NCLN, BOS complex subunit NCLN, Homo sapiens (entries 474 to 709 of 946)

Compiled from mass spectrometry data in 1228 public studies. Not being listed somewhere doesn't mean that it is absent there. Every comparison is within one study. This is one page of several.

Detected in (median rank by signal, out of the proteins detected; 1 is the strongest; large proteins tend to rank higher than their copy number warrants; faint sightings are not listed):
pancreatic ductal adenocarcinoma xenograft (Homo sapiens with Mus musculus) | no. 1200 of 2800 (1 study)
RERF-LC-KJ cells | no. 1300 of 3300 (1 study)
HEL cells | no. 1700 of 5500 (1 study)
prostate tumor xenograft | no. 920 of 1500 (1 study)
intracellular in epithelial cells (Pseudomonas aeruginosa with Homo sapiens) | no. 1500 of 4200 (1 study)
ChiPS4 cells | no. 1500 of 3900 (1 study)
intervertebral disc | no. 880 of 1400 (1 study)
internal thoracic artery endothelial cells | no. 1300 of 3000 (1 study)
embryoid bodies | no. 2000 of 7200 (1 study)
A-498 cells | no. 1700 of 5300 (2 studies, 1700 to 1800)
HEK293A cells | no. 1600 of 4400 (1 study)
cortical organoids | no. 1700 of 4900 (4 studies, 1400 to 1900)
Huh1 cells | no. 1800 of 5900 (2 studies, 1600 to 2000)
H226 cells | no. 1300 of 3100 (1 study)
urothelial cells | no. 2100 of 7500 (1 study)
HBEC3-KT cells | no. 1600 of 4600 (1 study)
monocyte-derived mature dendritic cells (Homo sapiens with Human alphaherpesvirus 1) | no. 1500 of 3900 (1 study)
MEG-01 cells | no. 2000 of 7300 (2 studies, 1600 to 2500)
cardiac organoids | no. 1700 of 5200 (2 studies, 1300 to 2200)
NCI-H1568 cells | no. 2000 of 7200 (1 study)
HaCaT cells | no. 1700 of 4900 (6 studies, 570 to 2600)
DAOY cells | no. 1900 of 5900 (2 studies, 1800 to 1900)
SGBS preadipocytes | no. 1200 of 2600 (1 study)
U2OS cells | no. 1700 of 5000 (19 studies, middle half 1400 to 2000)
CD34+ bone marrow cells | no. 1500 of 4100 (1 study)
143B cells | no. 1600 of 4500 (1 study)
lymphoblastoid cells | no. 1500 of 3600 (2 studies, 1200 to 1800)
SCaBER cells | no. 1800 of 5400 (1 study)
iris | no. 1300 of 2800 (1 study)
platelets | no. 1500 of 3800 (2 studies, 1200 to 1800)
pancreatic neuroendocrine neoplasm | no. 2000 of 7000 (1 study)
muscle-tendon tissue | no. 1300 of 3000 (1 study)
coronary artery smooth muscle cells | no. 1500 of 3600 (2 studies, 1400 to 1600)
DLD-1 cells | no. 1700 of 4600 (7 studies, 1300 to 1800)
breast | no. 1900 of 5900 (3 studies, 1600 to 2300)
KURAMOCHI cells | no. 1800 of 5100 (1 study)
Ewing sarcoma xenograft tumors (Homo sapiens with Mus musculus) | no. 1800 of 5600 (1 study)
A1847 cells | no. 1600 of 4400 (1 study)
K029A cells | no. 2000 of 6600 (1 study)
urothelial cells (Homo sapiens with BK polyomavirus) | no. 2100 of 7500 (1 study)
MDA-MB-468 cells | no. 1800 of 5600 (5 studies, 1300 to 2300)
synovial fibroblasts | no. 1900 of 6000 (1 study)
KARPAS-45 cells | no. 1400 of 3400 (1 study)
QH cells | no. 1500 of 3500 (1 study)
lung airway cells | no. 960 of 1500 (1 study)
PeTa cells | no. 1500 of 3700 (1 study)
LN-229 cells | no. 1300 of 2900 (1 study)
RCC4 cells | no. 2000 of 6300 (1 study)
CCRF-CEM cells | no. 1500 of 3600 (1 study)
U1 cells (Homo sapiens with Human immunodeficiency virus 1) | no. 2000 of 6400 (1 study)
2102Ep cells | no. 1400 of 3200 (1 study)
H441 cells | no. 2200 of 7600 (3 studies, 1500 to 2200)
oral squamous cell carcinoma | no. 1700 of 4600 (1 study)
HFFF2 cells | no. 2100 of 6700 (1 study)
A549 cells (Homo sapiens with Severe acute respiratory syndrome coronavirus 2) | no. 1600 of 4100 (4 studies, 1200 to 2500)
pancreatic duct-like organoids | no. 1800 of 5200 (2 studies, 960 to 2700)
KM12L4a cells | no. 1900 of 5600 (1 study)
MOLT-4 cells | no. 1900 of 5600 (2 studies)
P12-ICHIKAWA cells | no. 1500 of 3300 (1 study)
UMRC-2 cells | no. 1200 of 2400 (1 study)
peripheral blood mononuclear cells | no. 2000 of 6100 (4 studies, 1700 to 3100)
leukemic stem/progenitor cells | no. 2300 of 7800 (1 study)
monocytes | no. 1500 of 3400 (2 studies, 820 to 2200)
melanoma | no. 2200 of 7300 (3 studies, 600 to 4200)
synovial membrane | no. 2100 of 7000 (1 study)
MOLT-16 cells | no. 1500 of 3400 (1 study)
cerebral cortex | no. 1900 of 5500 (4 studies, 1200 to 2900)
HD-MB03 cells | no. 1700 of 4300 (2 studies)
451Lu cells | no. 1600 of 4000 (1 study)
KMS-34 cells | no. 1800 of 4700 (1 study)
breast cell lines | no. 1300 of 2300 (1 study)
ES-2 cells | no. 1800 of 4800 (1 study)
dermis | no. 1300 of 2500 (2 studies, 790 to 1800)
aortic endothelial cells | no. 2000 of 6100 (2 studies, 1700 to 2400)
tumor | no. 2100 of 6200 (1 study)
subcutaneous adipose tissue | no. 1600 of 3900 (3 studies, 1300 to 2500)
SET-2 cells | no. 2000 of 5900 (1 study)
HSB-2 cells | no. 1500 of 3300 (1 study)
iPS cells | no. 1600 of 3800 (4 studies, 1400 to 1800)
MKN cells | no. 1200 of 2200 (1 study)
blood | no. 1500 of 3400 (1 study)
A549-hACE2 cells (Homo sapiens with Severe acute respiratory syndrome coronavirus 2) | no. 2200 of 6700 (1 study)
H1944 cells | no. 1400 of 2700 (1 study)
heart left ventricle | no. 2000 of 5500 (3 studies, 560 to 3100)
MCF7 and T47D cells | no. 2300 of 7400 (1 study)
A549 cells (Homo sapiens with Influenza B virus) | no. 2000 of 5300 (1 study)
colorectal tumor | no. 1700 of 4000 (5 studies, 1400 to 2200)
MDA-MB-231-LM2 cells | no. 2000 of 5600 (1 study)
fibroblasts (Homo sapiens with human cytomegalovirus) | no. 2200 of 6600 (1 study)
HMEC-1 cells | no. 1600 of 3300 (1 study)
cancer cell lines | no. 2200 of 6900 (2 studies, 1400 to 3100)
differentiated neurons | no. 1500 of 3200 (1 study)
NUGC cells | no. 1300 of 2200 (1 study)
OCI-AML3 cells | no. 1800 of 4300 (3 studies, 1700 to 1900)
LUHMES cells | no. 1900 of 4700 (2 studies, 1500 to 2200)
EA.hy926 cells | no. 2400 of 7900 (2 studies, 1300 to 3500)
MelJuSo cells | no. 1900 of 5000 (2 studies, 1400 to 2400)
PEER cells | no. 1600 of 3400 (1 study)
AsPC-1 cells | no. 1700 of 4000 (3 studies, 1400 to 2500)
A549-hACE2 cells | no. 2200 of 6700 (1 study)
OCI-Ly1 cells | no. 2400 of 7900 (1 study)
T-ALL cells | no. 1900 of 4800 (2 studies, 1200 to 2600)
ABC-1 cells | no. 1600 of 3300 (1 study)
WPMY-1 cells | no. 1500 of 3100 (1 study)
nasal epithelium ALI culture (Homo sapiens with Severe acute respiratory syndrome coronavirus 2) | no. 1800 of 4300 (1 study)
RS4;11 cells | no. 2100 of 5800 (1 study)
HFFF-TERT fibroblasts (Homo sapiens with Human betaherpesvirus 5) | no. 2300 of 7000 (2 studies, 1800 to 2800)
OVCAR-8 cells | no. 2100 of 6000 (3 studies, 1500 to 3700)
HFFF-TERT fibroblasts | no. 2300 of 6900 (2 studies, 2200 to 2400)
EBC-1 cells | no. 2300 of 7100 (1 study)
neural progenitor cells | no. 2400 of 7300 (3 studies, 1600 to 3000)
ECRF24 cells | no. 1600 of 3300 (1 study)
SCC-25 cells | no. 1600 of 3300 (1 study)
RPE1 cells | no. 1500 of 3000 (5 studies, 700 to 1800)
skeletal muscle | no. 1900 of 4700 (3 studies, 1800 to 2700)
JSQ-3 cells | no. 1600 of 3300 (1 study)
H1975 cells | no. 1500 of 3000 (1 study)
colorectal adenoma | no. 2000 of 5200 (2 studies, 1900 to 2200)
CaOV3 cells | no. 2000 of 5000 (1 study)
HFFF-TERT fibroblasts (Homo sapiens with Vaccinia virus) | no. 2300 of 6900 (2 studies, 2100 to 2500)
SQ20B cells | no. 1600 of 3200 (1 study)
cultured breast cell line | no. 2400 of 6900 (1 study)
cardiac microtissue | no. 1600 of 3300 (1 study)
stratum corneum | no. 1700 of 3500 (1 study)
iPSC-derived microglia | no. 2300 of 6500 (3 studies, 1200 to 3100)
nasal epithelium ALI culture | no. 1900 of 4300 (1 study)
HPB-ALL cells | no. 1600 of 3200 (1 study)
A549-ACE2 cells (Homo sapiens with Severe acute respiratory syndrome-related coronavirus) | no. 2200 of 5700 (1 study)
luminal progenitor cells | no. 2200 of 5800 (1 study)
iPSC-derived retinal pigment epithelium | no. 2500 of 7600 (1 study)
intestinal epithelial cell monolayers | no. 2100 of 5500 (1 study)
prefrontal cortex | no. 2700 of 8500 (1 study)
H460 cells | no. 2000 of 4800 (2 studies, 1800 to 2100)
brain | no. 2000 of 4900 (4 studies, 1700 to 2600)
aortic smooth muscle cells | no. 2100 of 5300 (1 study)
iPSC-derived neuronal cells | no. 2500 of 7600 (1 study)
neuroblastoma cells | no. 1800 of 3800 (1 study)
ALL-SIL cells | no. 1700 of 3300 (1 study)
NCI-H292 cells | no. 1300 of 2000 (1 study)
substantia nigra | no. 2100 of 5200 (1 study)
HEK293 Flp-In cells | no. 2700 of 8400 (1 study)
carotid atherosclerotic plaque | no. 1900 of 4400 (1 study)
mobilized peripheral blood CD34+ cells | no. 2700 of 8300 (1 study)
interventricular septum | no. 2200 of 5400 (1 study)
hippocampus | no. 2000 of 4700 (2 studies, 1400 to 2600)
temporal cortex | no. 2000 of 4800 (2 studies, 1800 to 2300)
tumor-associated macrophages | no. 2000 of 4700 (2 studies, 1600 to 2400)
HCC1937 cells | no. 1900 of 4100 (1 study)
786-O cells | no. 1400 of 2200 (1 study)
HPAC cells | no. 2300 of 6100 (1 study)
NLF cells | no. 1800 of 3600 (1 study)
left atrial appendage | no. 1400 of 2200 (1 study)
OMM2.5 cells | no. 1700 of 3400 (1 study)
kidney cortex | no. 2000 of 4600 (2 studies, 2000 to 2100)
HGEK-16 gingival keratinocytes (Homo sapiens with Aggregatibacter aphrophilus) | no. 1700 of 3300 (1 study)
HK-2 cells (Homo sapiens with Severe acute respiratory syndrome coronavirus 2) | no. 2000 of 4300 (1 study)
NCI-H1650 cells | no. 1700 of 3300 (1 study)
brown adipocytes | no. 1700 of 3100 (1 study)
chronic lymphocytic leukemia cells | no. 1900 of 4000 (2 studies, 1500 to 2300)
LOUCY cells | no. 1800 of 3600 (1 study)
VL-17A cells | no. 2400 of 6100 (1 study)
JeKo-1 cells | no. 2200 of 5500 (1 study)
NIH:OVCAR-3 cells | no. 2100 of 4900 (1 study)
CHP-212 cells | no. 1300 of 1900 (1 study)
iPSC-derived midbrain progenitor cells | no. 2500 of 6700 (1 study)
occipital artery | no. 2000 of 4200 (1 study)
myocardium | no. 1600 of 2800 (1 study)
SK-N-SH cells | no. 1800 of 3300 (1 study)
iPSC-derived cortical neurons | no. 2300 of 5500 (2 studies, 1400 to 3100)
SCC61 cells | no. 1800 of 3300 (1 study)
SK-N-SH cells (Homo sapiens with West Nile virus) | no. 1800 of 3200 (1 study)
sperm | no. 2200 of 5000 (4 studies, 2000 to 2500)
stem cell-derived cardiomyocyte aggregates | no. 2000 of 4000 (1 study)
telencephalic organoids | no. 2400 of 5900 (1 study)
left ventricle | no. 2300 of 5600 (4 studies, 2100 to 2800)
anterior lens capsule | no. 2300 of 5500 (1 study)
metastatic tumor | no. 1400 of 2100 (1 study)
Huh7 xenograft tumor (Homo sapiens with Mus musculus) | no. 2100 of 4400 (1 study)
SK-N-SH cells (Homo sapiens with Japanese encephalitis virus) | no. 1800 of 3200 (1 study)
SK-BR-3 cells | no. 2100 of 4400 (2 studies, 2000 to 2200)
testis | no. 2000 of 3900 (2 studies, 1300 to 2600)
visceral adipose tissue | no. 1500 of 2400 (2 studies, 1400 to 1700)
mesangial cells | no. 2600 of 6800 (1 study)
dental pulp stem cells | no. 2100 of 4400 (1 study)
urinary bladder | no. 2200 of 4600 (1 study)
skin | no. 2100 of 4200 (6 studies, 1400 to 2500)
renal proximal tubular epithelial cells | no. 2800 of 7500 (1 study)
renal proximal tubular epithelial cells (Homo sapiens with BK polyomavirus) | no. 2800 of 7500 (1 study)
LP-1 cells | no. 2900 of 8100 (1 study)
cortical plate | no. 1600 of 2600 (1 study)
OVSAHO cells | no. 2300 of 5000 (1 study)
OPM-2 cells | no. 2900 of 8100 (1 study)
LM2 cells | no. 2800 of 7400 (1 study)
neutrophils | no. 2000 of 3900 (2 studies, 880 to 3200)
CD8+ T cell clones | no. 1700 of 2800 (1 study)
SK-N-SH cells (Homo sapiens with Severe acute respiratory syndrome coronavirus 2) | no. 2200 of 4600 (1 study)
ACH-3P cells | no. 1700 of 2600 (1 study)
HepaRG cells | no. 1600 of 2400 (1 study)
C1R cells | no. 1600 of 2200 (1 study)
blood neutrophils | no. 2100 of 3800 (7 studies, 1200 to 2600)
SUP-T1 cells | no. 1900 of 3100 (1 study)
brainstem | no. 2100 of 4000 (1 study)
WM-266-4 cells | no. 1700 of 2500 (1 study)
esophageal epithelium | no. 1700 of 2500 (1 study)
melanoma tumor | no. 1800 of 2700 (1 study)
diffuse intrinsic pontine glioma cells | no. 1700 of 2600 (1 study)
intermediate monocytes | no. 2200 of 4100 (1 study)
neural stem cell spheroids | no. 1700 of 2600 (1 study)
neurons | no. 2600 of 5800 (1 study)
IMR-32 cells | no. 1900 of 3200 (1 study)
HaCaT cells (Homo sapiens with Human alphaherpesvirus 1) | no. 2600 of 5800 (1 study)
CD34+ hematopoietic stem/progenitor cells | no. 2900 of 7000 (1 study)
olfactory bulb | no. 2000 of 3300 (1 study)
ACHN cells | no. 2000 of 3400 (1 study)
LS174T cells | no. 2400 of 4700 (2 studies, 2300 to 2500)
monocyte-derived mature dendritic cells (Homo sapiens with Human alphaherpesvirus 2) | no. 2200 of 3900 (1 study)
Hs 766T cells | no. 1800 of 2700 (1 study)
left atrium | no. 2500 of 5300 (1 study)
Caki-1 cells | no. 2000 of 3400 (1 study)
Burkitt lymphoma tumor | no. 2400 of 4900 (1 study)
AC16 cells (Homo sapiens with Severe acute respiratory syndrome coronavirus 2) | no. 2300 of 4400 (1 study)
HGEK-16 gingival keratinocytes (Homo sapiens with Aggregatibacter actinomycetemcomitans) | no. 2000 of 3300 (1 study)
hippocampal graft (Homo sapiens with Mus musculus) | no. 3100 of 7600 (1 study)
A549 cells (Homo sapiens with Simian adenovirus Y25 with Severe acute respiratory syndrome coronavirus 2) | no. 2800 of 6400 (1 study)
tonsil | no. 2500 of 5000 (1 study)
intrahepatic cholangiocarcinoma cell lines | no. 1800 of 2700 (1 study)
HGEK-16 gingival keratinocytes | no. 2000 of 3100 (1 study)
ileum | no. 2100 of 3500 (1 study)
kidney tubulointerstitium | no. 3000 of 6800 (1 study)
Caki-2 cells | no. 2100 of 3300 (1 study)
CHME3 cells | no. 2200 of 3800 (1 study)
HGEK-16 gingival keratinocytes (Homo sapiens with Aggregatibacter aphrophilus with Aggregatibacter actinomycetemcomitans) | no. 2100 of 3300 (1 study)
cerebellum | no. 2200 of 3700 (3 studies, 1100 to 2600)
double-positive cells | no. 2700 of 5800 (1 study)
HSC-6 cells | no. 2100 of 3200 (1 study)
iPSC-derived midbrain dopaminergic neurons | no. 3000 of 6800 (2 studies, 2300 to 3700)